# TACC1, transforming, acidic coiled-coil containing protein 1 in Equus caballus

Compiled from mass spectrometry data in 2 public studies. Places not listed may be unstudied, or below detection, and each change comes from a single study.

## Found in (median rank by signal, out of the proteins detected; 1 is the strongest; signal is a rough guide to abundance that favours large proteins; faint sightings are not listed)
- right atrium; no. 1600 of 4800 (1 study)
- left atrium; no. 1600 of 4500 (1 study)
- right ventricle; no. 1700 of 4600 (1 study)
- left ventricle; no. 1700 of 4500 (1 study)
- superficial digital flexor tendon; no. 3000 of 4600 (1 study)